== fep1 Iron-sensing transcriptional repressor, Schizosaccharomyces pombe ==

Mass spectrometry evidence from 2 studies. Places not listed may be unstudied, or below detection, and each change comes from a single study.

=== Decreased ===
• phosphate-free medium for 8 h vs before starvation [Schizosaccharomyces pombe whole-cell lysates]: 1.3-fold
• phosphate-free medium for 12 h vs before starvation [Schizosaccharomyces pombe whole-cell lysates]: 1.4-fold
• phosphate-free medium for 24 h vs before starvation [Schizosaccharomyces pombe whole-cell lysates]: 1.6-fold
• phosphate starvation for 12 h vs phosphate-replete medium [culture medium of Schizosaccharomyces pombe cells grown in defined synthetic medium for 12 h]: 1.6-fold (n=3)